## Sus scrofa LOC110256000 (Amine oxidase)

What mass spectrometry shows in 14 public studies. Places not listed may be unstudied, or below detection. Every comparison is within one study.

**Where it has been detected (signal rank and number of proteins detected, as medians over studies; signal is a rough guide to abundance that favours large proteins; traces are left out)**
• blood serum — no. 50 of 320 (1 study)
• cerebrospinal fluid — no. 87 of 740 (1 study)
• lung — no. 320 of 6100 (1 study)
• breast — no. 480 of 2200 (1 study)
• lung — no. 1100 of 4600 (1 study)
• skeletal muscle — no. 1100 of 3000 (1 study)
• liver — no. 910 of 1900 (1 study)
• heart — no. 1100 of 2400 (1 study)
• lung upper lobe — no. 1300 of 2900 (1 study)
• fermented sausage (Sus scrofa with Lactococcus lactis) — no. 1100 of 1900 (1 study)
• kidney — no. 1600 of 3300 (1 study)
• lung lower lobe — no. 1900 of 3200 (1 study)
• anterior pituitary cells — no. 2700 of 6400 (1 study)

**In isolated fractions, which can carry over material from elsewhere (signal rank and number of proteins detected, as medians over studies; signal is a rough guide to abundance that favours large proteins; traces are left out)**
• blood serum, depleted of abundant proteins — no. 29 of 390 (1 study)
• blood plasma, depleted of abundant proteins — no. 58 of 1100 (1 study)